## Mus musculus Grk6 G protein-coupled receptor kinase 6

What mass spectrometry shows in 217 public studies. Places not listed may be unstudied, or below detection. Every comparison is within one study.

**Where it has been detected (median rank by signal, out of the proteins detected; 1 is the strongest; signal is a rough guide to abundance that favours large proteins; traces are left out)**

  naive CD4+ T cells [no. 1000 of 3800 (3 studies, 700 to 1500)]
  naive CD8+ T cells [no. 1200 of 4700 (2 studies, 970 to 1500)]
  activated CD4+ T cells [no. 1200 of 4600 (2 studies, 1100 to 1400)]
  lung neutrophils [no. 1200 of 4200 (1 study)]
  spleen B cells [no. 1500 of 5900 (2 studies, 1400 to 1500)]
  B cells [no. 1700 of 6000 (3 studies, 1300 to 2100)]
  induced regulatory T cells [no. 1400 of 3800 (1 study)]
  peritoneal macrophages [no. 2000 of 6800 (1 study)]
  γδT17 cells [no. 2000 of 6100 (1 study)]
  CD4+ T cells [no. 2200 of 6600 (8 studies, middle half 1300 to 2400)]
  CD8+ T cells [no. 2200 of 6700 (12 studies, middle half 1800 to 2600)]
  bone marrow neutrophils [no. 1800 of 4000 (3 studies, 840 to 1800)]
  activated B cells [no. 2500 of 7800 (2 studies, 2000 to 3100)]
  Hoxb8-derived neutrophils [no. 1800 of 3900 (1 study)]
  T-cell blasts [no. 1900 of 4100 (1 study)]
  bone marrow inflammatory monocytes [no. 2400 of 6700 (1 study)]
  intestinal epithelial cells [no. 2600 of 7300 (1 study)]
  MutuDC cells [no. 2500 of 6400 (1 study)]
  mast cells [no. 2600 of 6600 (1 study)]
  mixed forebrain culture [no. 1800 of 3300 (1 study)]
  T cells [no. 2500 of 6100 (3 studies, 1900 to 2500)]
  Th2 cells [no. 2800 of 7200 (1 study)]
  cytotoxic T cells [no. 2700 of 6600 (5 studies, 2300 to 2900)]
  blood myeloid cells [no. 2600 of 6000 (1 study)]
  marginal zone B cells [no. 2400 of 4900 (1 study)]
  splenic marginal zone B cells [no. 2400 of 4900 (1 study)]
  Th17 cells [no. 2700 of 6000 (1 study)]
  lymph node T cells [no. 2900 of 7000 (1 study)]
  peritoneal exudate cells [no. 2400 of 4700 (1 study)]
  bone marrow [no. 3100 of 7600 (2 studies, 3000 to 3100)]
  bone marrow pro/pre-B cells [no. 2300 of 4200 (1 study)]
  primary neurons [no. 3400 of 9200 (1 study)]
  cortex [no. 2900 of 6700 (1 study)]
  thalamus [no. 3300 of 8800 (1 study)]
  synovial fluid cells [no. 2000 of 3100 (1 study)]
  natural killer cells [no. 2500 of 4600 (1 study)]
  cortical neurons [no. 3000 of 6500 (4 studies, 1800 to 3100)]
  lineage-negative bone marrow cells [no. 2400 of 4000 (1 study)]
  splenic red pulp macrophages [no. 3100 of 6400 (1 study)]
  gonadal white adipocytes [no. 3400 of 7600 (1 study)]
  spleen [no. 3500 of 7800 (8 studies, middle half 2700 to 4100)]
  peritoneal mast cells [no. 2700 of 4700 (1 study)]
  E0771 cells [no. 3100 of 6000 (1 study)]
  KP-1 cells [no. 2400 of 3600 (1 study)]
  bone marrow monocytes [no. 2600 of 4100 (1 study)]
  liver-recruited macrophages [no. 2700 of 4600 (1 study)]
  striatum [no. 3300 of 6500 (4 studies, 2800 to 3800)]
  hippocampus [no. 3200 of 6300 (12 studies, middle half 2700 to 3400)]
  blood basophils [no. 2500 of 3700 (1 study)]
  hippocampal neurons [no. 3500 of 7300 (2 studies, 2600 to 4400)]
  nucleus accumbens [no. 3000 of 5400 (1 study)]
  pancreas [no. 3800 of 7900 (1 study)]
  ML-1 cells [no. 3600 of 7100 (1 study)]
  AML cells [no. 3200 of 5600 (1 study)]
  prefrontal cortex [no. 3400 of 6200 (3 studies, 2700 to 3800)]
  CGR8 cells [no. 3400 of 6000 (1 study)]
  thymus [no. 3900 of 7900 (2 studies, 3600 to 4100)]
  embryonic stem cells [no. 3100 of 5200 (13 studies, middle half 3000 to 3500)]
  activated splenocytes [no. 3100 of 5000 (1 study)]
  cortical neurons (Mus musculus with West Nile virus) [no. 3100 of 4800 (1 study)]
  lung adenocarcinoma cells [no. 3300 of 5500 (1 study)]
  preosteoclasts [no. 3400 of 5600 (1 study)]
  stomach [no. 3900 of 7400 (2 studies, 3000 to 4800)]
  cultured hippocampal neurons [no. 3100 of 4400 (1 study)]
  colon epithelial cells [no. 4000 of 7300 (2 studies, 3600 to 4300)]
  glomeruli [no. 4600 of 9700 (1 study)]
  dentate gyrus [no. 3200 of 4700 (1 study)]
  brain [no. 3900 of 6700 (19 studies, middle half 3400 to 4100)]
  intestine [no. 4200 of 8000 (1 study)]
  hematopoietic progenitor cells [no. 3900 of 6600 (1 study)]
  lung [no. 4300 of 8200 (6 studies, 3200 to 5200)]
  embryonic cerebral cortex [no. 3700 of 6200 (2 studies, 3500 to 3900)]
  spinal cord macrophages [no. 4400 of 8400 (1 study)]
  hypothalamus [no. 4000 of 7100 (3 studies, 3800 to 4400)]
  bone marrow-derived macrophages [no. 4300 of 8000 (2 studies, 4000 to 4600)]
  immortalized bone marrow-derived macrophages [no. 3500 of 5100 (1 study)]
  pericytes [no. 3500 of 5000 (1 study)]
  cerebral cortex [no. 4200 of 7000 (5 studies, 3400 to 4800)]
  kidney [no. 4500 of 8200 (2 studies, 3800 to 5300)]
  visceral adipose tissue [no. 4700 of 8700 (1 study)]
  NIH-3T3 cells [no. 4200 of 6800 (1 study)]
  blood progenitor cells [no. 4600 of 8300 (1 study)]
  pluripotent stem cells [no. 4300 of 7000 (1 study)]
  embryonic fibroblasts [no. 4300 of 6900 (9 studies, middle half 3900 to 4700)]
  forearm bone [no. 4100 of 6400 (1 study)]
  femur [no. 4100 of 6200 (1 study)]
  hippocampal graft (Homo sapiens with Mus musculus) [no. 4500 of 7600 (1 study)]
  brown adipose tissue [no. 4300 of 6600 (2 studies, 3500 to 5000)]
  ileum [no. 4100 of 6100 (1 study)]
  sciatic nerve [no. 4400 of 7000 (3 studies, 3600 to 4900)]
  liver sinusoidal endothelial cells [no. 4300 of 6500 (1 study)]
  subcutaneous adipose tissue [no. 5000 of 8700 (1 study)]
  thoracic aorta [no. 4800 of 7900 (1 study)]
  adipose tissue [no. 4400 of 6500 (1 study)]
  tenocytes [no. 4300 of 6200 (1 study)]
  pelvis [no. 4200 of 6100 (1 study)]
  colon [no. 5100 of 8800 (3 studies, 3400 to 5600)]
  spinal cord [no. 4500 of 6900 (1 study)]
  neural progenitor cells [no. 4400 of 6300 (1 study)]
  dorsal root ganglion [no. 4800 of 7600 (2 studies, 3700 to 5900)]
  cerebellum [no. 4600 of 6900 (1 study)]
  subcutaneous white adipose tissue [no. 4700 of 7100 (2 studies, 4200 to 5300)]
  large intestine [no. 4900 of 7300 (1 study)]
  IMG microglial cells [no. 5100 of 7700 (2 studies, 4600 to 5600)]
  liver [no. 5200 of 8200 (6 studies, 2200 to 5600)]
  hepatoma cells [no. 5400 of 8600 (1 study)]
  embryo head [no. 5000 of 7400 (1 study)]
  podocytes [no. 5100 of 7400 (1 study)]
  kidney glomerulus [no. 5500 of 8800 (1 study)]
  posterior presomitic mesoderm [no. 5200 of 7800 (1 study)]
  anterior presomitic mesoderm [no. 5300 of 7800 (1 study)]
  somites [no. 5400 of 7800 (1 study)]
  BV-2 cells [no. 5500 of 8100 (1 study)]
  fibroblasts [no. 5500 of 7900 (1 study)]

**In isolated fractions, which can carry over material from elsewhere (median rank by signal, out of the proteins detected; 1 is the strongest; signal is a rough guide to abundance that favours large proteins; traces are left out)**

  T-cell blasts, T-cell immunological synaptosomes [no. 220 of 3300 (1 study)]
  T-cell blasts, exosomes [no. 610 of 3100 (1 study)]

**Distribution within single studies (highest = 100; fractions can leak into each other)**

  fractions of neural stem cells: nucleus 100, whole 63, cytosol 43
  fractions of 4T1 cells: small extracellular vesicles 100, motile vesicles 62, blebbisomes 45, large extracellular vesicles 34, down to 2800 g pellet 10

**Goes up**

  rapamycin vs no rapamycin, both with anti-IgM + anti-CD40 + IL-4, in primary B cells from mouse lymph nodes, activated in culture: 1.7x (n=3)
  LPS plus dexamethasone vs LPS alone (24 h), in bone marrow-derived macrophages differentiated in vitro with M-CSF from C57BL/6J mice: 1.6x (n=4)
  24 h of epiblast-like cell induction vs untreated, in mouse embryonic stem cells (E14TG2a) differentiated towards epiblast-like cells: 1.6x (n=4)
  48 h of epiblast-like cell induction vs untreated, in mouse embryonic stem cells (E14TG2a) differentiated towards epiblast-like cells: 1.8x (n=4)
  72 h of epiblast-like cell induction vs untreated, in mouse embryonic stem cells (E14TG2a) differentiated towards epiblast-like cells: 2.1x (n=4)
  serum/LIF steady state vs 2iL ground state, in mouse E14Tg2a embryonic stem cells: 1.6x (n=3)
  day 4 neutrophils vs day 0 progenitors, control cells, in neutrophils differentiated from mouse Hoxb8 cells for 4 days vs mouse Hoxb8 cell-derived progenitors, before differentiation: 4.8x (n=3)
  Pam3CSK4 priming then transfected Kdo2-lipid A vs untreated, in immortalized bone-marrow-derived macrophages from mice: 1.8x (n=3)
  Pam3CSK4 priming then transfected lipid IVa vs untreated, in immortalized bone-marrow-derived macrophages from mice: 1.9x (n=3)
  wild-type Citrobacter rodentium infection vs uninfected, in intestinal epithelial cells isolated from the colon of mice: 1.4x (n=2)
  IL-4 (48 h) vs untreated, in mouse RAW264.7 macrophage cell line: 2.7x (n=3, technical repeats)
  4 weeks vs 1 week of age, in spleen of C57BL/6J mice: 1.8x (n=10)

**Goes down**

  LPS + IL-4 stimulation vs naive, in primary B cells from mouse lymph nodes, activated in culture: 2.3x (n=3)
  activated vs naive, in primary B cells from mouse lymph nodes: 2.5x (n=3)
  LPS and IL-4 (24 h) vs naive, in CD19+ B cells sorted from lymph nodes of adult C57BL/6 mice: 1.6x (n=3)
  anti-CD40 + IL-4 (40 h) vs naive, in B cells purified from lymph nodes of adult C57BL/6 mice: 2.6x (n=3)
  anti-IgM (40 h) vs naive, in B cells purified from lymph nodes of adult C57BL/6 mice: 2.2x (n=3)
  anti-IgM + anti-CD40 (40 h) vs naive, in B cells purified from lymph nodes of adult C57BL/6 mice: 2.4x (n=3)
  anti-IgM + anti-CD40 + IL-4 (40 h) vs naive, in B cells purified from lymph nodes of adult C57BL/6 mice: 2.9x (n=3)
  anti-IgM + IL-4 (40 h) vs naive, in B cells purified from lymph nodes of adult C57BL/6 mice: 2.8x (n=3)
  CD3/CD28 activation for 24 h vs non-stimulated, empty vector, in primary CD4+ T cells from mice transduced with an empty vector: 1.9x (n=4)
  CD3/CD28 activation for 48 h vs non-stimulated, empty vector, in primary CD4+ T cells from mice transduced with an empty vector: 2.3x (n=4)
  CD3/CD28 stimulation for 48 h vs not stimulated, Foxk1 knockout, in CD8+ T cells from wild-type mice: 2.1x (n=4)
  4F mini-oocytes (day 21) vs in vivo fully grown oocytes, in oocyte-like cells (mini-oocytes) induced in culture from mouse embryonic stem cells vs fully grown oocytes collected from ovaries of mice: 1.7x (n=3)
  CpG vs mock, in MutuDC dendritic cell line from mouse: 1.6x (n=3)
  24 h activation with anti-CD3/CD28 vs resting, young mice, in naive CD4+ T cells purified from spleens of mice: 2.3x (n=3)

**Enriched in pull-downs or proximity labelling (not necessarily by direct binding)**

  CD6-Strep-tag pull-down vs untagged wild-type control, both unstimulated, in Strep-Tactin pull-downs from long-term expanded primary CD4+ T cells of C57BL/6 mice: 9.9x (n=5)
  CD6-Strep-tag pull-down vs untagged wild-type control, both treated 300 s with pervanadate, in Strep-Tactin pull-downs from long-term expanded primary CD4+ T cells of C57BL/6 mice: quantified only in CD6 pervanadate (n=9)
  TMEM192-3xHA anti-HA LysoIP vs untagged background, cells expressing human APOE4, in anti-HA lysosome immunoprecipitates from mouse Neuro-2a neuroblastoma cells: 21x (n=3)
  Anxa1-Cre APEX2 pull-down vs Cre-negative control, Lrrk2 G2019S vehicle, in streptavidin pull-downs of APEX2-biotinylated proteins from the substantia nigra pars compacta of adult mice with Anxa1-Cre-targeted dopamine neurons: 22x (n=3)

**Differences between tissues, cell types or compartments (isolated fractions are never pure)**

  MoVes vs large EVs, in extracellular vesicles from mouse 4T1 breast cancer cells: 1.5x higher (n=3)
  kidney vs brain, in Mus musculus: 1.7x lower (n=2)
  liver vs brain, in Mus musculus: 1.7x lower (n=2)
  nucleus vs whole cell input, in mouse neural stem cells: 1.6x higher (n=4)
  nucleus vs cytosol, in mouse neural stem cells: 2.2x higher (n=4)
  pDC vs cDC1, in Mus musculus: 2.1x higher (n=4)
  TIS vs parental cell lysate, in Mus musculus T-cell blasts: 42x higher (n=3)
  exosomes vs parental cell lysate, in Mus musculus T-cell blasts: 14x higher (n=3)
  TIS vs parental cell lysate, in Mus musculus T-cell blasts: 62x higher (n=3)
  exosomes vs parental cell lysate, in Mus musculus T-cell blasts: 31x higher (n=3)
  CD8+ vs CD4+ T-cell blast lysate, in Mus musculus T-cell blasts: 2.8x lower (n=3)

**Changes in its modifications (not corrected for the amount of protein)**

  S484 phosphorylation (O70293): 72 h of epiblast-like cell induction vs untreated, in mouse embryonic stem cells (E14TG2a) differentiated towards epiblast-like cells: 2.2x higher (n=4)
  T485 phosphorylation (O70293): 72 h of epiblast-like cell induction vs untreated, in mouse embryonic stem cells (E14TG2a) differentiated towards epiblast-like cells: 2.1x higher (n=4)